serping1, Plasma protease C1 inhibitor precursor, Danio rerio [B0V2R7]

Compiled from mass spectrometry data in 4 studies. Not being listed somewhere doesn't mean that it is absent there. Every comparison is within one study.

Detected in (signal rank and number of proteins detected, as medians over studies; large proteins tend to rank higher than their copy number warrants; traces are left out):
  atrium — #1500 of 5300 (1 study)
  liver — #1800 of 5200 (1 study)
  ventricle — #2100 of 5000 (1 study)
  eye — #1900 of 2700 (1 study)
  embryo — #2500 of 3800 (1 study)